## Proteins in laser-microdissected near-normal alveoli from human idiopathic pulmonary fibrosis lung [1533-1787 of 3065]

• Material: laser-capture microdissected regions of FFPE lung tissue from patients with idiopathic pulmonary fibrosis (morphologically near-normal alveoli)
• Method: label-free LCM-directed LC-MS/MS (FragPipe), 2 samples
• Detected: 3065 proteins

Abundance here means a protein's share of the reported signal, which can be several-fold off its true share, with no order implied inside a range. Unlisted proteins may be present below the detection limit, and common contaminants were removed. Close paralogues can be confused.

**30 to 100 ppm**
• ABCA3 Phospholipid-transporting ATPase ABCA3
• ABRACL Costars family protein ABRACL
• ACADS Short-chain specific acyl-CoA dehydrogenase, mitochondrial
• ACIN1 Apoptotic chromatin condensation inducer in the nucleus
• ADPRS ADP-ribosylhydrolase ARH3
• ADSS2 Adenylosuccinate synthetase isozyme 2
• AGFG1 Arf-GAP domain and FG repeat-containing protein 1
• AHNAK2 Protein AHNAK2
• ALDH18A1 Delta-1-pyrroline-5-carboxylate synthase
• ALDH1B1 Aldehyde dehydrogenase X, mitochondrial
• ALDH1L2 Mitochondrial 10-formyltetrahydrofolate dehydrogenase
• ANK1 Ankyrin-1
• AP1M1 AP-1 complex subunit mu-1
• APOC1 Apolipoprotein C-I
• APOL1 Apolipoprotein L1
• ARL3 ADP-ribosylation factor-like protein 3
• ARPC5L Actin-related protein 2/3 complex subunit 5-like protein
• ASPH Aspartyl/asparaginyl beta-hydroxylase
• ATL3 Atlastin-3
• BAG2 BAG family molecular chaperone regulator 2
• BCLAF1 Bcl-2-associated transcription factor 1
• BIN1 Myc box-dependent-interacting protein 1
• BTF3L4 Transcription factor BTF3 homolog 4
• BUB3 Mitotic checkpoint protein BUB3
• C11orf54 Ester hydrolase C11orf54
• C1orf198 Uncharacterized protein C1orf198
• C4A Complement C4-A
• C5 Complement C5
• CA4 Carbonic anhydrase 4
• CAPRIN1 Caprin-1
• CASP1 Caspase-1
• CCDC124 Coiled-coil domain-containing protein 124
• CCS Copper chaperone for superoxide dismutase
• CD2AP CD2-associated protein
• CDK5RAP3 CDK5 regulatory subunit-associated protein 3
• CELF2 CUGBP Elav-like family member 2
• CFL2 Cofilin-2
• CHID1 Chitinase domain-containing protein 1
• CNRIP1 CB1 cannabinoid receptor-interacting protein 1
• COPS5 COP9 signalosome complex subunit 5
• CPPED1 Serine/threonine-protein phosphatase CPPED1
• CPSF6 Cleavage and polyadenylation specificity factor subunit 6
• CRABP2 Cellular retinoic acid-binding protein 2
• CSE1L Exportin-2
• CTBP1 C-terminal-binding protein 1
• CYBB NADPH oxidase 2
• DBN1 Drebrin
• DCTN4 Dynactin subunit 4
• DDI2 Protein DDI1 homolog 2
• DDX46 Probable ATP-dependent RNA helicase DDX46
• DERA Deoxyribose-phosphate aldolase
• DHRS1 Dehydrogenase/reductase SDR family member 1
• DMXL1 DmX-like protein 1
• DNAJB1 DnaJ homolog subfamily B member 1
• DPP4 Dipeptidyl peptidase 4
• DPP9 Dipeptidyl peptidase 9
• DPY30 Protein dpy-30 homolog
• DTYMK Thymidylate kinase
• DUSP3 Dual specificity protein phosphatase 3
• DYSF Dysferlin
• EEF1E1 Eukaryotic translation elongation factor 1 epsilon-1
• EFEMP2 EGF-containing fibulin-like extracellular matrix protein 2
• EFTUD2 116 kDa U5 small nuclear ribonucleoprotein component
• EIF3E Eukaryotic translation initiation factor 3 subunit E
• EIF3L Eukaryotic translation initiation factor 3 subunit L
• ELMO1 Engulfment and cell motility protein 1
• EML3 Echinoderm microtubule-associated protein-like 3
• ENSA Alpha-endosulfine
• EPB41L3 Band 4.1-like protein 3
• EPN1 Epsin-1
• EPS8L2 Epidermal growth factor receptor kinase substrate 8-like protein 2
• ERAP2 Endoplasmic reticulum aminopeptidase 2
• ERLIN2 Erlin-2
• F11R Junctional adhesion molecule A
• FDPS Farnesyl pyrophosphate synthase
• FERMT3 Fermitin family homolog 3
• FKBP11 Peptidyl-prolyl cis-trans isomerase FKBP11
• FMNL1 Formin-like protein 1
• FN3KRP Ketosamine-3-kinase
• FUCA1 Tissue alpha-L-fucosidase
• FUNDC2 FUN14 domain-containing protein 2
• GALE UDP-glucose 4-epimerase
• GALK1 Galactokinase
• GFPT1 Glutamine--fructose-6-phosphate aminotransferase [isomerizing] 1
• GIMAP4 GTPase IMAP family member 4
• GIT2 ARF GTPase-activating protein GIT2
• GMDS GDP-mannose 4,6 dehydratase
• GNAI1 Guanine nucleotide-binding protein G(i) subunit alpha-1
• GNAQ Guanine nucleotide-binding protein G(q) subunit alpha
• GNB4 Guanine nucleotide-binding protein subunit beta-4
• GNG2 Guanine nucleotide-binding protein G(I)/G(S)/G(O) subunit gamma-2
• GPD2 Glycerol-3-phosphate dehydrogenase, mitochondrial
• GSTM1 Glutathione S-transferase Mu 1
• H2AC20 Histone H2A type 2-C
• HDAC7 Histone deacetylase 7
• HIBADH 3-hydroxyisobutyrate dehydrogenase, mitochondrial
• HLA-DPA1 HLA class II histocompatibility antigen, DP alpha 1 chain
• HLA-DQB1 HLA class II histocompatibility antigen, DQ beta 1 chain
• HMGB3 High mobility group protein B3
• HMGCL Hydroxymethylglutaryl-CoA lyase, mitochondrial
• HPGD 15-hydroxyprostaglandin dehydrogenase [NAD(+)]
• HUWE1 E3 ubiquitin-protein ligase HUWE1
• IARS2 Isoleucine--tRNA ligase, mitochondrial
• IGHV3-7 Immunoglobulin heavy variable 3-7
• IGKV2D-24 Probable non-functional immunoglobulin kappa variable 2D-24
• IL16 Pro-interleukin-16
• IMPDH2 Inosine-5'-monophosphate dehydrogenase 2
• ITGA3 Integrin alpha-3
• ITGAM Integrin alpha-M
• ITGAV Integrin alpha-V
• ITPA Inosine triphosphate pyrophosphatase
• JPT1 Jupiter microtubule associated homolog 1
• JPT2 Jupiter microtubule associated homolog 2
• KANK3 KN motif and ankyrin repeat domain-containing protein 3
• KGD4 Alpha-ketoglutarate dehydrogenase component 4
• KLC4 Kinesin light chain 4
• KPNA1 Importin subunit alpha-5
• LAMTOR3 Ragulator complex protein LAMTOR3
• LSAMP Limbic system-associated membrane protein
• MAGOHB Protein mago nashi homolog 2
• MANF Mesencephalic astrocyte-derived neurotrophic factor
• MAP1S Microtubule-associated protein 1S
• MAP2K3 Dual specificity mitogen-activated protein kinase kinase 3
• MAP7D1 MAP7 domain-containing protein 1
• ME1 NADP-dependent malic enzyme
• MLEC Malectin
• MMP2 72 kDa type IV collagenase
• MYO1F Unconventional myosin-If
• NAGA Alpha-N-acetylgalactosaminidase
• NAPRT Nicotinate phosphoribosyltransferase
• NAXD ATP-dependent (S)-NAD(P)H-hydrate dehydratase
• NAXE NAD(P)H-hydrate epimerase
• NDUFA5 NADH dehydrogenase [ubiquinone] 1 alpha subcomplex subunit 5
• NDUFB10 NADH dehydrogenase [ubiquinone] 1 beta subcomplex subunit 10
• NDUFB4 NADH dehydrogenase [ubiquinone] 1 beta subcomplex subunit 4
• NDUFS6 NADH dehydrogenase [ubiquinone] iron-sulfur protein 6, mitochondrial
• NECTIN2 Nectin-2
• NEK7 Serine/threonine-protein kinase Nek7
• NHLRC2 NHL repeat-containing protein 2
• NHP2 H/ACA ribonucleoprotein complex subunit 2
• NIT2 Omega-amidase NIT2
• NOMO3 BOS complex subunit NOMO3
• NOP58 Nucleolar protein 58
• NQO2 Ribosyldihydronicotinamide dehydrogenase [quinone]
• NUCB2 Nucleobindin-2
• NUCKS1 Nuclear ubiquitous casein and cyclin-dependent kinase substrate 1
• OPA1 Dynamin-like GTPase OPA1, mitochondrial
• P3H3 Prolyl 3-hydroxylase 3
• PABPC4 Polyadenylate-binding protein 4
• PACSIN3 Protein kinase C and casein kinase substrate in neurons protein 3
• PCCA Propionyl-CoA carboxylase alpha chain, mitochondrial
• PCM1 Pericentriolar material 1 protein
• PDCD4 Programmed cell death protein 4
• PDE12 2',5'-phosphodiesterase 12
• PDIA5 Protein disulfide-isomerase A5
• PEF1 Peflin
• PFDN1 Prefoldin subunit 1
• PFDN2 Prefoldin subunit 2
• PFDN6 Prefoldin subunit 6
• PFKP ATP-dependent 6-phosphofructokinase, platelet type
• PGAM5 Serine/threonine-protein phosphatase PGAM5, mitochondrial
• PGM3 Phosphoacetylglucosamine mutase
• PHF5A PHD finger-like domain-containing protein 5A
• PITRM1 Presequence protease, mitochondrial
• PLCD1 1-phosphatidylinositol 4,5-bisphosphate phosphodiesterase delta-1
• PLVAP Plasmalemma vesicle-associated protein
• PLXDC2 Plexin domain-containing protein 2
• PMPCB Mitochondrial-processing peptidase subunit beta
• POGLUT3 Protein O-glucosyltransferase 3
• POLR2E DNA-directed RNA polymerases I, II, and III subunit RPABC1
• PPP1R18 Phostensin
• PPP2R2A Serine/threonine-protein phosphatase 2A 55 kDa regulatory subunit B alpha isoform
• PPP3R1 Calcineurin subunit B type 1
• PPT1 Palmitoyl-protein thioesterase 1
• PRKRA Interferon-inducible double-stranded RNA-dependent protein kinase activator A
• PROS1 Vitamin K-dependent protein S
• PRPF6 Pre-mRNA-processing factor 6
• PRRC1 Protein PRRC1
• PSMD10 26S proteasome non-ATPase regulatory subunit 10
• PSMD13 26S proteasome non-ATPase regulatory subunit 13
• PSMD7 26S proteasome non-ATPase regulatory subunit 7
• PSPC1 Paraspeckle component 1
• PTGFRN Prostaglandin F2 receptor negative regulator
• PXDN Peroxidasin homolog
• QKI KH domain-containing RNA-binding protein QKI
• RAB18 Ras-related protein Rab-18
• RAB1B Ras-related protein Rab-1B
• RAB31 Ras-related protein Rab-31
• RBM25 RNA-binding protein 25
• RBM4 RNA-binding protein 4
• RBP4 Retinol-binding protein 4
• RELA Transcription factor p65
• RFTN1 Raftlin
• RO60 RNA-binding protein RO60
• SAA4 Serum amyloid A-4 protein
• SAE1 SUMO-activating enzyme subunit 1
• SAFB Scaffold attachment factor B1
• SAMD4B Protein Smaug homolog 2
• SCPEP1 Retinoid-inducible serine carboxypeptidase
• SEC23IP SEC23-interacting protein
• SEPHS1 Selenide, water dikinase 1
• SF3A3 Splicing factor 3A subunit 3
• SGCD Delta-sarcoglycan
• SLC25A20 Mitochondrial carnitine/acylcarnitine carrier protein
• SLC3A2 Amino acid transporter heavy chain SLC3A2
• SLFN5 Schlafen family member 5
• SLIRP SRA stem-loop-interacting RNA-binding protein, mitochondrial
• SMAP Small acidic protein
• SNCA Alpha-synuclein
• SNCG Gamma-synuclein
• SNRNP200 U5 small nuclear ribonucleoprotein 200 kDa helicase
• SNRPA1 U2 small nuclear ribonucleoprotein A'
• SNRPB2 U2 small nuclear ribonucleoprotein B''
• SORD Sorbitol dehydrogenase
• SPR Sepiapterin reductase
• SRPX Sushi repeat-containing protein SRPX
• SRRT Serrate RNA effector molecule homolog
• SRSF9 Serine/arginine-rich splicing factor 9
• STIM1 Stromal interaction molecule 1
• STK24 Serine/threonine-protein kinase 24
• STOML2 Stomatin-like protein 2, mitochondrial
• STX4 Syntaxin-4
• STXBP2 Syntaxin-binding protein 2
• SULT1A1 Sulfotransferase 1A1
• SUMF2 Inactive C-alpha-formylglycine-generating enzyme 2
• SUN1 SUN domain-containing protein 1
• SWAP70 Switch-associated protein 70
• SYNE1 Nesprin-1
• TACSTD2 Tumor-associated calcium signal transducer 2
• TAX1BP3 Tax1-binding protein 3
• TCEA1 Transcription elongation factor A protein 1
• THRAP3 Thyroid hormone receptor-associated protein 3
• THUMPD1 THUMP domain-containing protein 1
• TMED4 Transmembrane emp24 domain-containing protein 4
• TNPO1 Transportin-1
• TOMM22 Mitochondrial import receptor subunit TOM22 homolog
• TOP1 DNA topoisomerase 1
• TP53I3 Quinone oxidoreductase PIG3
• TPPP Tubulin polymerization-promoting protein
• TRIOBP TRIO and F-actin-binding protein
• TRIR Telomerase RNA component interacting RNase
• TUBG1 Tubulin gamma-1 chain
• UBA3 NEDD8-activating enzyme E1 catalytic subunit
• UBE2M NEDD8-conjugating enzyme Ubc12
• UBE2V2 Ubiquitin-conjugating enzyme E2 variant 2
• UQCRB Cytochrome b-c1 complex subunit 7
• USP39 Ubiquitin carboxyl-terminal hydrolase 39
• VAC14 Protein VAC14 homolog
• VAMP3 Vesicle-associated membrane protein 3
• VDAC3 Non-selective voltage-gated ion channel VDAC3
• VILL Villin-like protein
• VPS25 Vacuolar protein-sorting-associated protein 25
• VWA5A von Willebrand factor A domain-containing protein 5A
• WFS1 Wolframin
• YKT6 Synaptobrevin homolog YKT6